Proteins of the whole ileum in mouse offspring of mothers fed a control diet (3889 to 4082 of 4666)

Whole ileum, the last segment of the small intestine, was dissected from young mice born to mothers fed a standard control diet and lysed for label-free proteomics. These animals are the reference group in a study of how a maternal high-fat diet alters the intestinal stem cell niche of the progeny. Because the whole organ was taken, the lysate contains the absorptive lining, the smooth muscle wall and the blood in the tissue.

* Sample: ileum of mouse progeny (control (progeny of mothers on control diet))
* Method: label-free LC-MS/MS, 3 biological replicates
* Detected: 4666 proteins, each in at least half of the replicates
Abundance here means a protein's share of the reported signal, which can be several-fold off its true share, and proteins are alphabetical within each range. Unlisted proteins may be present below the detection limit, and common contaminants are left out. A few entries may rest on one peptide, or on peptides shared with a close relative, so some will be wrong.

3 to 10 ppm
* Aak1
* Abhd17b
* Adamdec1
* Akap12
* Anks3
* Atp2c2
* Atp6ap1
* Azgp1
* Bag1
* Bcas2
* Ca8
* Casp12
* Cd14
* Cdk1
* Cdk19
* Clcn3
* Cnot10
* Cnot7
* Cpeb3
* Ctr9
* Cul4a
* Cxcl11
* Cyp2e1
* Emg1
* Epb41l5
* Fam114a1
* Far2
* Frg1
* Ggct
* Gtf2f2
* Htatsf1
* Insr
* Itgb5
* Kalrn
* Lmbrd1
* Med30
* Mettl16
* Mrpl47
* Mthfs
* Mtpap
* Ncoa5
* Nhlrc3
* Nts
* Nup35
* Osbpl2
* Paf1
* Paxbp1
* Pcsk1n
* Pdcd11
* Pdzd8
* Pelo
* Pi4k2a
* Pltp
* Pno1
* Prkci
* Ptpn2
* Qrich1
* Rab12
* Rabl6
* Rpp25l
* Rtn4ip1
* Saal1
* Sbno1
* Scamp1
* Shc1
* Slc2a1
* Sntb1
* Stx3
* Sult1a1
* Sult1c2
* Tbl1x
* Thbd
* Tmem135
* Tmx4
* Trmt1
* Tspan7
* Tspan9
* Usp3
* Wipi2
* Xylb
* Zfpl1

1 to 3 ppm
* Aars2
* Abhd13
* Adcy5
* Akt1
* Arfgap2
* Armt1
* Ascc1
* Ate1
* Bcar1
* Becn1
* Btd
* Ca4
* Camk1
* Cast
* Ccdc167
* Ccl6
* Ccs
* Cdc123
* Cdk9
* Cdx2
* Cfdp1
* Chd2
* Cherp
* Clptm1l
* Clu
* Crym
* Cstf2
* Ctdp1
* Dab2
* Ddx27
* Degs1
* Degs2
* Dtd2
* Edc3
* Elp2
* Emilin1
* Exoc7
* Exoc8
* Exosc7
* Fam243
* Fastkd2
* Fdx1
* Fhip1b
* Gatm
* Gpn1
* Gzmb
* H2bc21
* Hacl1
* Heatr3
* Hgh1
* Hk3
* Hs1bp3
* Igsf3
* Inpp5j
* Ints5
* Irak4
* Irf2bp1
* Itga4
* Itih4
* Lemd2
* Lin7c
* Lmcd1
* Map4k1
* Mark1
* Mcpt1
* Morc2b
* Mtfp1
* Mtmr2
* Ncf4
* Necap1
* Nubpl
* Nudt12
* Otulin
* Pdp1
* Perp
* Pik3c2a
* Pin4
* Plpp6
* Pof1b
* Prkar2b
* Prr15
* Ptpra
* Ptprf
* Rab3ip
* Relch
* Rmnd1
* Rnaseh2b
* Rrp1
* Sft2d2
* Sgk2
* Slc25a51
* Slc6a14
* Sod3
* Sox3
* Stap1
* Tbcc
* Tdp2
* Terf2
* Thap11
* Timm21
* Tk1
* Tmem119
* Tmem9b
* Trim21
* Trip4
* Trmt5
* Tsc22d1
* Txlna
* Ube2r2
* Unc119b
* Wasf1
* Xpot
* Yif1a